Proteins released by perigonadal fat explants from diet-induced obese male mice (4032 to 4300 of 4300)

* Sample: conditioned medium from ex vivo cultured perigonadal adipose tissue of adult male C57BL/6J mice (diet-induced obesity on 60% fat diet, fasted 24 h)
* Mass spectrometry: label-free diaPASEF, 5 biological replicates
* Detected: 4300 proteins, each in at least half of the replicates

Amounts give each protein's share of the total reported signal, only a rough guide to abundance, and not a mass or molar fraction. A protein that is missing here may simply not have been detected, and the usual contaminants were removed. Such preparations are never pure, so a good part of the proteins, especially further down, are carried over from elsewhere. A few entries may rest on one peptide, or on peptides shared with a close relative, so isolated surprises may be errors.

4032. Pofut1 (GDP-fucose protein O-fucosyltransferase 1) [Q91ZW2] | 5.8 ppm
4033. Prp4k (Serine/threonine-protein kinase PRP4 homolog) [Q61136] | 5.8 ppm
4034. Pdpk1 (3-phosphoinositide-dependent protein kinase 1) [Q9Z2A0] | 5.8 ppm
4035. Dab2ip (Disabled homolog 2-interacting protein) [Q3UHC7] | 5.8 ppm
4036. Zbp1 (Z-DNA-binding protein 1) [Q9QY24] | 5.8 ppm
4037. Rpp30 (Ribonuclease P protein subunit p30) [O88796] | 5.7 ppm
4038. Trappc5 (Trafficking protein particle complex subunit 5) [Q9CQA1] | 5.7 ppm
4039. Lsm7 (U6 snRNA-associated Sm-like protein LSm7) [Q9CQQ8] | 5.7 ppm
4040. Meak7 (MTOR-associated protein MEAK7) [Q8K0P3] | 5.7 ppm
4041. Rheb (GTP-binding protein Rheb) [Q921J2] | 5.7 ppm
4042. Snw1 (SNW domain-containing protein 1) [Q9CSN1] | 5.7 ppm
4043. Rchy1 (RING finger and CHY zinc finger domain-containing protein 1) [Q9CR50] | 5.7 ppm
4044. Nup62 (Nuclear pore glycoprotein p62) [Q63850] | 5.7 ppm
4045. Trim56 (E3 ubiquitin-protein ligase TRIM56) [Q80VI1] | 5.6 ppm
4046. Med11 (Mediator of RNA polymerase II transcription subunit 11) [Q9D8C6] | 5.6 ppm
4047. Yif1a (Protein YIF1A) [Q91XB7] | 5.6 ppm
4048. Lpcat3 (Lysophospholipid acyltransferase 5) [Q91V01] | 5.5 ppm
4049. Exoc3 (Exocyst complex component 3) [Q6KAR6] | 5.5 ppm
4050. Mettl1 (tRNA (guanine-N(7)-)-methyltransferase) [Q9Z120] | 5.5 ppm
4051. Pik3ap1 (Phosphoinositide 3-kinase adapter protein 1) [Q9EQ32] | 5.5 ppm
4052. Rer1 (Protein RER1) [Q9CQU3] | 5.5 ppm
4053. Inppl1 (Phosphatidylinositol 3,4,5-trisphosphate 5-phosphatase 2) [Q6P549] | 5.5 ppm
4054. Cpeb2/Cpeb3 (Cytoplasmic polyadenylation element-binding protein 2) [Q812E0] | 5.4 ppm
4055. Rin3 (Ras and Rab interactor 3) [P59729] | 5.4 ppm
4056. Irak4 (Interleukin-1 receptor-associated kinase 4) [Q8R4K2] | 5.4 ppm
4057. Triap1 (TP53-regulated inhibitor of apoptosis 1) [Q9D8Z2] | 5.3 ppm
4058. Rnd3 (Rho-related GTP-binding protein RhoE) [P61588] | 5.3 ppm
4059. Cnot1 (CCR4-NOT transcription complex subunit 1) [Q6ZQ08] | 5.3 ppm
4060. Camlg (Guided entry of tail-anchored proteins factor CAMLG) [P49070] | 5.3 ppm
4061. Otub2 (Ubiquitin thioesterase OTUB2) [Q9CQX0] | 5.3 ppm
4062. Abcc3 (ATP-binding cassette sub-family C member 3) [B2RX12] | 5.3 ppm
4063. Znf598 (E3 ubiquitin-protein ligase ZNF598) [Q80YR4] | 5.3 ppm
4064. Znf207 (BUB3-interacting and GLEBS motif-containing protein ZNF207) [Q9JMD0] | 5.3 ppm
4065. Arhgef18 (Rho guanine nucleotide exchange factor 18) [Q6P9R4] | 5.3 ppm
4066. Olfml3 (Olfactomedin-like protein 3) [Q8BK62] | 5.2 ppm
4067. Tbck (TBC domain-containing protein kinase-like protein) [Q8BM85] | 5.2 ppm
4068. Ddr2 (Discoidin domain-containing receptor 2) [Q62371] | 5.2 ppm
4069. Eps8l2 (Epidermal growth factor receptor kinase substrate 8-like protein 2) [Q99K30] | 5.2 ppm
4070. Mcat (Malonyl-CoA-acyl carrier protein transacylase, mitochondrial) [Q8R3F5] | 5.2 ppm
4071. Ppp1r14a (Protein phosphatase 1 regulatory subunit 14A) [Q91VC7] | 5.2 ppm
4072. Mcfd2 (Multiple coagulation factor deficiency protein 2 homolog) [Q8K5B2] | 5.1 ppm
4073. Myh14 (Myosin-14) [Q6URW6] | 5.1 ppm
4074. Yy1 (Transcriptional repressor protein YY1) [Q00899] | 5.1 ppm
4075. Ccdc167 (Coiled-coil domain-containing protein 167) [Q9D162] | 5.1 ppm
4076. Srsf6 (Serine/arginine-rich splicing factor 6) [Q3TWW8] | 5.1 ppm
4077. Yes1 (Tyrosine-protein kinase Yes) [Q04736] | 5 ppm
4078. Stc2 (Stanniocalcin-2) [O88452] | 5 ppm
4079. Cox19 (Cytochrome c oxidase assembly protein COX19) [Q8K0C8] | 5 ppm
4080. Carnmt1 (Carnosine N-methyltransferase) [Q80UY1] | 5 ppm
4081. Nemf (Ribosome quality control complex subunit NEMF) [Q8CCP0] | 5 ppm
4082. Jup (Junction plakoglobin) [Q02257] | 5 ppm
4083. Ltbp3 (Latent-transforming growth factor beta-binding protein 3) [Q61810] | 5 ppm
4084. Ado (2-aminoethanethiol dioxygenase) [Q6PDY2] | 5 ppm
4085. Igh-VJ558 (Ig heavy chain V region 108A) [P01758] | 5 ppm
4086. Nectin3 (Nectin-3) [Q9JLB9] | 4.9 ppm
4087. Zranb2 (Zinc finger Ran-binding domain-containing protein 2) [Q9R020] | 4.9 ppm
4088. Msrb2 (Methionine-R-sulfoxide reductase B2, mitochondrial) [Q78J03] | 4.9 ppm
4089. Mid1ip1 (Mid1-interacting protein 1) [Q9CQ20] | 4.9 ppm
4090. Fabp3 (Fatty acid-binding protein, heart) [P11404] | 4.9 ppm
4091. Prepl (Prolyl endopeptidase-like) [Q8C167] | 4.9 ppm
4092. Ecm2 (Extracellular matrix protein 2) [Q5FW85] | 4.9 ppm
4093. Tssc4 (U5 small nuclear ribonucleoprotein TSSC4) [Q9JHE7] | 4.9 ppm
4094. Cmc2 (COX assembly mitochondrial protein 2 homolog) [Q8K199] | 4.8 ppm
4095. Cux1 (Homeobox protein cut-like 1) [P53564] | 4.8 ppm
4096. Cep41 (Centrosomal protein of 41 kDa) [Q99NF3] | 4.8 ppm
4097. Nudt15 (Nucleotide triphosphate diphosphatase NUDT15) [Q8BG93] | 4.8 ppm
4098. Rnf2 (E3 ubiquitin-protein ligase RING2) [Q9CQJ4] | 4.8 ppm
4099. Cog8 (Conserved oligomeric Golgi complex subunit 8) [Q9JJA2] | 4.8 ppm
4100. Nufip2 (FMR1-interacting protein NUFIP2) [Q5F2E7] | 4.8 ppm
4101. Pak1 (Serine/threonine-protein kinase PAK 1) [O88643] | 4.8 ppm
4102. Cfdp1 (Craniofacial development protein 1) [O88271] | 4.8 ppm
4103. Nxn (Nucleoredoxin) [P97346] | 4.7 ppm
4104. Stn1 (CST complex subunit STN1) [Q8K2X3] | 4.7 ppm
4105. Ltf (Lactotransferrin) [P08071] | 4.7 ppm
4106. Ifrd1 (Interferon-related developmental regulator 1) [P19182] | 4.7 ppm
4107. Gga3 (ADP-ribosylation factor-binding protein GGA3) [Q8BMI3] | 4.7 ppm
4108. Hexim1 (Protein HEXIM1) [Q8R409] | 4.7 ppm
4109. Timm9 (Mitochondrial import inner membrane translocase subunit Tim9) [Q9WV98] | 4.7 ppm
4110. Fbl/Fbll1 (rRNA 2'-O-methyltransferase fibrillarin) [P35550] | 4.7 ppm
4111. Cybc1 (Cytochrome b-245 chaperone 1) [Q3TYS2] | 4.6 ppm
4112. Use1 (Vesicle transport protein USE1) [Q9CQ56] | 4.6 ppm
4113. Cpsf6 (Cleavage and polyadenylation specificity factor subunit 6) [Q6NVF9] | 4.6 ppm
4114. Prom1 (Prominin-1) [O54990] | 4.6 ppm
4115. Spast (Spastin) [Q9QYY8] | 4.6 ppm
4116. Cdc73 (Parafibromin) [Q8JZM7] | 4.6 ppm
4117. Gorab (RAB6-interacting golgin) [Q8BRM2] | 4.6 ppm
4118. Pkia (cAMP-dependent protein kinase inhibitor alpha) [P63248] | 4.6 ppm
4119. Cpsf7 (Cleavage and polyadenylation specificity factor subunit 7) [Q8BTV2] | 4.5 ppm
4120. Chga (Chromogranin-A) [P26339] | 4.5 ppm
4121. Elp6 (Elongator complex protein 6) [Q8BK75] | 4.5 ppm
4122. Aftph (Aftiphilin) [Q80WT5] | 4.5 ppm
4123. Txlng (Gamma-taxilin) [Q8BHN1] | 4.5 ppm
4124. Chmp1a (Charged multivesicular body protein 1a) [Q921W0] | 4.5 ppm
4125. Pole3 (DNA polymerase epsilon subunit 3) [Q9JKP7] | 4.4 ppm
4126. Parp10 (Protein mono-ADP-ribosyltransferase PARP10) [Q8CIE4] | 4.3 ppm
4127. Cblb (E3 ubiquitin-protein ligase CBL-B) [Q3TTA7] | 4.3 ppm
4128. Cnrip1 (CB1 cannabinoid receptor-interacting protein 1) [Q5M8N0] | 4.3 ppm
4129. Nelfe (Negative elongation factor E) [P19426] | 4.3 ppm
4130. Bhmt (Betaine--homocysteine S-methyltransferase 1) [O35490] | 4.3 ppm
4131. Gigyf2 (GRB10-interacting GYF protein 2) [Q6Y7W8] | 4.3 ppm
4132. Atp5f1d (ATP synthase F(1) complex subunit delta, mitochondrial) [Q9D3D9] | 4.3 ppm
4133. Fam13a (Protein FAM13A) [Q8BGI4] | 4.2 ppm
4134. Tcerg1 (Transcription elongation regulator 1) [Q8CGF7] | 4.2 ppm
4135. Mapkap1 (Target of rapamycin complex 2 subunit MAPKAP1) [Q8BKH7] | 4.2 ppm
4136. Acad11 (Acyl-CoA dehydrogenase family member 11) [Q80XL6] | 4.2 ppm
4137. Polr2b (DNA-directed RNA polymerase II subunit RPB2) [Q8CFI7] | 4.1 ppm
4138. Megf9 (Multiple epidermal growth factor-like domains protein 9) [Q8BH27] | 4.1 ppm
4139. Zc3h11a (Zinc finger CCCH domain-containing protein 11A) [Q6NZF1] | 4.1 ppm
4140. Glrx2 (Glutaredoxin-2, mitochondrial) [Q923X4] | 4.1 ppm
4141. Selenos (Selenoprotein S) [Q9BCZ4] | 4.1 ppm
4142. Sfn (14-3-3 protein sigma) [O70456] | 4.1 ppm
4143. Lage3 (EKC/KEOPS complex subunit Lage3) [Q9CR70] | 4.1 ppm
4144. Entpd5 (Ectonucleoside triphosphate diphosphohydrolase 5) [Q9WUZ9] | 4.1 ppm
4145. Agap1/Agap3 (Arf-GAP with GTPase, ANK repeat and PH domain-containing protein 1) [Q8BXK8] | 4.1 ppm
4146. Micall1 (MICAL-like protein 1) [Q8BGT6] | 4 ppm
4147. Crisp1 (Cysteine-rich secretory protein 1) [Q03401] | 4 ppm
4148. Mrps26 (Small ribosomal subunit protein mS26) [Q80ZS3] | 4 ppm
4149. Atf2 (Cyclic AMP-dependent transcription factor ATF-2) [P16951] | 4 ppm
4150. Abcg2 (Broad substrate specificity ATP-binding cassette transporter ABCG2) [Q7TMS5] | 4 ppm
4151. Pdgfra (Platelet-derived growth factor receptor alpha) [P26618] | 4 ppm
4152. Pnliprp1 (Inactive pancreatic lipase-related protein 1) [Q5BKQ4] | 4 ppm
4153. Meaf6 (Chromatin modification-related protein MEAF6) [Q2VPQ9] | 3.9 ppm
4154. Trir (Telomerase RNA component interacting RNase) [Q9D735] | 3.9 ppm
4155. Fst (Follistatin) [P47931] | 3.9 ppm
4156. Afap1 (Actin filament-associated protein 1) [Q80YS6] | 3.9 ppm
4157. Erlin2 (Erlin-2) [Q8BFZ9] | 3.9 ppm
4158. Isy1 (Pre-mRNA-splicing factor ISY1 homolog) [Q69ZQ2] | 3.9 ppm
4159. Nop16 (Nucleolar protein 16) [Q9CPT5] | 3.8 ppm
4160. Prune2 (Protein prune homolog 2) [Q52KR3] | 3.8 ppm
4161. Dus3l (tRNA-dihydrouridine(47) synthase [NAD(P)(+)]-like) [Q91XI1] | 3.8 ppm
4162. Ptgs1/Ptgs2 (Prostaglandin G/H synthase 1) [P22437] | 3.8 ppm
4163. Acrbp (Acrosin-binding protein) [Q3V140] | 3.8 ppm
4164. Impa2 (Inositol monophosphatase 2) [Q91UZ5] | 3.8 ppm
4165. Amz2 (Archaemetzincin-2) [Q400C8] | 3.8 ppm
4166. Rbsn (Rabenosyn-5) [Q80Y56] | 3.8 ppm
4167. Chac2 (Putative glutathione-specific gamma-glutamylcyclotransferase 2) [Q9CQG1] | 3.8 ppm
4168. Sec14l2 (SEC14-like protein 2) [Q99J08] | 3.8 ppm
4169. Nxt1 (NTF2-related export protein 1) [Q9QZV9] | 3.7 ppm
4170. Dpep3 (Dipeptidase 3) [Q9DA79] | 3.7 ppm
4171. Plekho1 (Pleckstrin homology domain-containing family O member 1) [Q9JIY0] | 3.7 ppm
4172. Ank1 (Ankyrin-1) [Q02357] | 3.7 ppm
4173. Ldhc (L-lactate dehydrogenase C chain) [P00342] | 3.7 ppm
4174. Rmdn2 (Regulator of microtubule dynamics protein 2) [Q8BSE0] | 3.7 ppm
4175. Surf4 (Surfeit locus protein 4) [Q64310] | 3.7 ppm
4176. Rilp (Rab-interacting lysosomal protein) [Q5ND29] | 3.6 ppm
4177. Rab23 (Ras-related protein Rab-23) [P35288] | 3.6 ppm
4178. Prkce (Protein kinase C epsilon type) [P16054] | 3.6 ppm
4179. A1bg (Alpha-1B-glycoprotein) [Q19LI2] | 3.6 ppm
4180. Celf1 (CUGBP Elav-like family member 1) [P28659] | 3.6 ppm
4181. Chchd6 (MICOS complex subunit Mic25) [Q91VN4] | 3.6 ppm
4182. Zpbp (Zona pellucida-binding protein 1) [Q62522] | 3.6 ppm
4183. Asf1a (Histone chaperone ASF1A) [Q9CQE6] | 3.6 ppm
4184. Vamp4 (Vesicle-associated membrane protein 4) [O70480] | 3.6 ppm
4185. Phb1 (Prohibitin 1) [P67778] | 3.6 ppm
4186. Dsp (Desmoplakin) [E9Q557] | 3.6 ppm
4187. Kctd9 (BTB/POZ domain-containing protein KCTD9) [Q80UN1] | 3.6 ppm
4188. Nptn (Neuroplastin) [P97300] | 3.6 ppm
4189. Cc2d1a (Coiled-coil and C2 domain-containing protein 1A) [Q8K1A6] | 3.6 ppm
4190. Mtmr1 (Phosphatidylinositol-3-phosphate phosphatase MTMR1) [Q9Z2C4] | 3.6 ppm
4191. Cuzd1 (CUB and zona pellucida-like domain-containing protein 1) [P70412] | 3.5 ppm
4192. Hoga1 (4-hydroxy-2-oxoglutarate aldolase, mitochondrial) [Q9DCU9] | 3.5 ppm
4193. Tagln3 (Transgelin-3) [Q9R1Q8] | 3.5 ppm
4194. Grk5/Grk6 (G protein-coupled receptor kinase 5) [Q8VEB1] | 3.5 ppm
4195. Atf7ip (Activating transcription factor 7-interacting protein 1) [Q7TT18] | 3.5 ppm
4196. Kif21a (Kinesin-like protein KIF21A) [Q9QXL2] | 3.4 ppm
4197. Gins1 (DNA replication complex GINS protein PSF1) [Q9CZ15] | 3.4 ppm
4198. Il6st (Interleukin-6 receptor subunit beta) [Q00560] | 3.4 ppm
4199. Ksr1 (Kinase suppressor of Ras 1) [Q61097] | 3.4 ppm
4200. Coa6 (Cytochrome c oxidase assembly factor 6 homolog) [Q8BGD8] | 3.4 ppm
4201. Spint4 (Kunitz-type protease inhibitor 4) [Q9D263] | 3.4 ppm
4202. Dynll1 (Dynein light chain 1, cytoplasmic) [P63168] | 3.4 ppm
4203. Angpt2 (Angiopoietin-2) [O35608] | 3.4 ppm
4204. Ubr2 (E3 ubiquitin-protein ligase UBR2) [Q6WKZ8] | 3.4 ppm
4205. Atf7 (Cyclic AMP-dependent transcription factor ATF-7) [Q8R0S1] | 3.4 ppm
4206. Ces5a (Carboxylesterase 5A) [Q6AW46] | 3.3 ppm
4207. Cadm1 (Cell adhesion molecule 1) [Q8R5M8] | 3.3 ppm
4208. Taco1 (Translational activator of cytochrome c oxidase 1) [Q8K0Z7] | 3.3 ppm
4209. Borcs7 (BLOC-1-related complex subunit 7) [Q9CRC6] | 3.3 ppm
4210. Trafd1 (TRAF-type zinc finger domain-containing protein 1) [Q3UDK1] | 3.3 ppm
4211. Ppp1r37 (Protein phosphatase 1 regulatory subunit 37) [Q8BKR5] | 3.3 ppm
4212. Ccdc186 (Coiled-coil domain-containing protein 186) [Q8C9S4] | 3.2 ppm
4213. Anapc7 (Anaphase-promoting complex subunit 7) [Q9WVM3] | 3.2 ppm
4214. Gnmt (Glycine N-methyltransferase) [Q9QXF8] | 3.2 ppm
4215. Aldoc (Fructose-bisphosphate aldolase C) [P05063] | 3.2 ppm
4216. Creld1 (Protein disulfide isomerase Creld1) [Q91XD7] | 3.2 ppm
4217. Fnbp1l (Formin-binding protein 1-like) [Q8K012] | 3.2 ppm
4218. Nbl1 (Neuroblastoma suppressor of tumorigenicity 1) [Q61477] | 3.2 ppm
4219. Pof1b (Protein POF1B) [Q8K4L4] | 3.2 ppm
4220. Slc38a10 (Solute carrier family 38 member 10) [Q5I012] | 3.2 ppm
4221. Fam234a (Protein FAM234A) [Q8C0Z1] | 3.2 ppm
4222. Pelo (Protein pelota homolog) [Q80X73] | 3.1 ppm
4223. Ly6g5b (Lymphocyte antigen 6 complex locus protein G5b) [Q8K1T4] | 3.1 ppm
4224. Myo5a (Unconventional myosin-Va) [Q99104] | 3.1 ppm
4225. Rap1gap2 (Rap1 GTPase-activating protein 2) [Q5SVL6] | 3.1 ppm
4226. Hspa12b (Heat shock 70 kDa protein 12B) [Q9CZJ2] | 3.1 ppm
4227. Coa5 (Cytochrome c oxidase assembly factor 5) [Q99M07] | 3.1 ppm
4228. Lamc3 (Laminin subunit gamma-3) [Q9R0B6] | 3.1 ppm
4229. Serpina1f (Alpha-1-antitrypsin 1-6) [Q9DCQ7] | 3.1 ppm
4230. Hpd (4-hydroxyphenylpyruvate dioxygenase) [P49429] | 3.1 ppm
4231. Polr2i (DNA-directed RNA polymerase II subunit RPB9) [P60898] | 3 ppm
4232. Mrpl52 (Large ribosomal subunit protein mL52) [Q9D0Y8] | 3 ppm
4233. Pdzk1 (Na(+)/H(+) exchange regulatory cofactor NHE-RF3) [Q9JIL4] | 3 ppm
4234. Pds5a (Sister chromatid cohesion protein PDS5 homolog A) [Q6A026] | 3 ppm
4235. Smarcc2 (SWI/SNF complex subunit SMARCC2) [Q6PDG5] | 3 ppm
4236. Crygc (Gamma-crystallin C) [Q61597] | 3 ppm
4237. Prom2 (Prominin-2) [Q3UUY6] | 3 ppm
4238. Mgmt (Methylated-DNA--protein-cysteine methyltransferase) [P26187] | 3 ppm
4239. Rabac1 (Prenylated Rab acceptor protein 1) [Q9Z0S9] | 2.9 ppm
4240. Mocs1 (Molybdenum cofactor biosynthesis protein 1) [Q5RKZ7] | 2.9 ppm
4241. Nfs1 (Cysteine desulfurase) [Q9Z1J3] | 2.9 ppm
4242. C2cd5 (C2 domain-containing protein 5) [Q7TPS5] | 2.9 ppm
4243. Scoc (Short coiled-coil protein) [Q78YZ6] | 2.9 ppm
4244. Rbm26 (RNA-binding protein 26) [Q6NZN0] | 2.9 ppm
4245. Dars2 (Aspartate--tRNA ligase, mitochondrial) [Q8BIP0] | 2.9 ppm
4246. Pals1 (Protein PALS1) [Q9JLB2] | 2.9 ppm
4247. Gab1 (GRB2-associated-binding protein 1) [Q9QYY0] | 2.9 ppm
4248. Hsd11b1 (11-beta-hydroxysteroid dehydrogenase 1) [P50172] | 2.9 ppm
4249. Ccl2 (C-C motif chemokine 2) [P10148] | 2.9 ppm
4250. Wipf1 (WAS/WASL-interacting protein family member 1) [Q8K1I7] | 2.9 ppm
4251. Fhip1a (FHF complex subunit HOOK-interacting protein 1A) [Q505K2] | 2.9 ppm
4252. Ppp1r3a (Protein phosphatase 1 regulatory subunit 3A) [Q99MR9] | 2.8 ppm
4253. Setd6 (N-lysine methyltransferase SETD6) [Q9CWY3] | 2.8 ppm
4254. Adamtsl2 (ADAMTS-like protein 2) [Q7TSK7] | 2.8 ppm
4255. Aebp2 (Zinc finger protein AEBP2) [Q9Z248] | 2.8 ppm
4256. Cisd3 (CDGSH iron-sulfur domain-containing protein 3, mitochondrial) [B1AR13] | 2.8 ppm
4257. Colec11 (Collectin-11) [Q3SXB8] | 2.8 ppm
4258. Dnajc19 (Mitochondrial import inner membrane translocase subunit TIM14) [Q9CQV7] | 2.8 ppm
4259. Mkrn2 (E3 ubiquitin-protein ligase makorin-2) [Q9ERV1] | 2.7 ppm
4260. Rnase10 (Inactive ribonuclease-like protein 10) [Q9D5A9] | 2.7 ppm
4261. Ighg2a/Ighg (Immunoglobulin heavy constant gamma 2A) [P01865] | 2.7 ppm
4262. Acot13 (Acyl-coenzyme A thioesterase 13) [Q9CQR4] | 2.7 ppm
4263. Hsd17b7 (3-keto-steroid reductase/17-beta-hydroxysteroid dehydrogenase 7) [O88736] | 2.7 ppm
4264. Otud7b (OTU domain-containing protein 7B) [B2RUR8] | 2.7 ppm
4265. Rdh14 (Retinol dehydrogenase 14) [Q9ERI6] | 2.7 ppm
4266. Ido1 (Indoleamine 2,3-dioxygenase 1) [P28776] | 2.7 ppm
4267. Uqcrc2 (Cytochrome b-c1 complex subunit 2, mitochondrial) [Q9DB77] | 2.6 ppm
4268. Znf330 (Zinc finger protein 330) [Q922H9] | 2.6 ppm
4269. Anxa13 (Annexin A13) [Q99JG3] | 2.6 ppm
4270. Eif1b (Eukaryotic translation initiation factor 1b) [Q9CXU9] | 2.5 ppm
4271. Selenbp2 (Selenium-binding protein 2) [Q63836] | 2.5 ppm
4272. Rwdd4 (RWD domain-containing protein 4) [Q9CPR1] | 2.4 ppm
4273. Fkbp7 (Peptidyl-prolyl cis-trans isomerase FKBP7) [O54998] | 2.4 ppm
4274. Ankrd40 (Ankyrin repeat domain-containing protein 40) [Q5SUE8] | 2.4 ppm
4275. Plac8 (Placenta-specific gene 8 protein) [Q9JI48] | 2.4 ppm
4276. Ints3 (Integrator complex subunit 3) [Q7TPD0] | 2.3 ppm
4277. Gadd45gip1 (Large ribosomal subunit protein mL64) [Q9CR59] | 2.2 ppm
4278. Helb (DNA helicase B) [Q6NVF4] | 2.2 ppm
4279. Dnaaf5 (Dynein axonemal assembly factor 5) [B9EJR8] | 2.2 ppm
4280. Dnaja3 (DnaJ homolog subfamily A member 3, mitochondrial) [Q99M87] | 2.1 ppm
4281. Ccdc69 (Coiled-coil domain-containing protein 69) [Q3TCJ8] | 2.1 ppm
4282. Rsrc1 (Serine/Arginine-related protein 53) [Q9DBU6] | 2 ppm
4283. Pla2g12a (Group XIIA secretory phospholipase A2) [Q9EPR2] | 2 ppm
4284. Cib1 (Calcium and integrin-binding protein 1) [Q9Z0F4] | 2 ppm
4285. Ltv1 (Protein LTV1 homolog) [Q6NSQ7] | 2 ppm
4286. Rnaseh2c (Ribonuclease H2 subunit C) [Q9CQ18] | 2 ppm
4287. Slc1a2 (Excitatory amino acid transporter 2) [P43006] | 1.9 ppm
4288. FRRS1 (Ferric-chelate reductase 1) [Q8K385] | 1.9 ppm
4289. Amotl2 (Angiomotin-like protein 2) [Q8K371] | 1.9 ppm
4290. Rnase9 (Inactive ribonuclease-like protein 9) [P60154] | 1.8 ppm
4291. Zfyve19 (Abscission/NoCut checkpoint regulator) [Q9DAZ9] | 1.8 ppm
4292. Pxdc1 (PX domain-containing protein 1) [Q8JZU6] | 1.8 ppm
4293. Enpp1 (Ectonucleotide pyrophosphatase/phosphodiesterase family member 1) [P06802] | 1.8 ppm
4294. Nde1 (Nuclear distribution protein nudE homolog 1) [Q9CZA6] | 1.7 ppm
4295. Ap4e1 (AP-4 complex subunit epsilon-1) [Q80V94] | 1.6 ppm
4296. G6pc3 (Glucose-6-phosphatase 3) [Q6NSQ9] | 1.5 ppm
4297. Mtss2 (Protein MTSS 2) [Q6P9S0] | 1.5 ppm
4298. Zfand5 (AN1-type zinc finger protein 5) [O88878] | 1.5 ppm
4299. Irag2 (Inositol 1,4,5-triphosphate receptor associated 2) [Q60664] | 1.4 ppm
4300. Znfx1 (NFX1-type zinc finger-containing protein 1) [Q8R151] | 0.9 ppm